**Sus scrofa LOC100526209 Uncharacterized protein**

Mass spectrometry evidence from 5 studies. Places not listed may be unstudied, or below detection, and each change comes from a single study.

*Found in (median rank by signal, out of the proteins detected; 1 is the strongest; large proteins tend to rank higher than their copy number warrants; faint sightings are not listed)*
ileum: #1200 of 3300 (1 study)
endometrium: #1700 of 5100 (1 study)
jejunum: #1600 of 3500 (1 study)
pituitary gland: #2600 of 6400 (1 study)
lung: #2400 of 4600 (1 study)
liver: #2700 of 5600 (1 study)
duodenum: #2200 of 3500 (1 study)
proximal colon: #2200 of 3500 (1 study)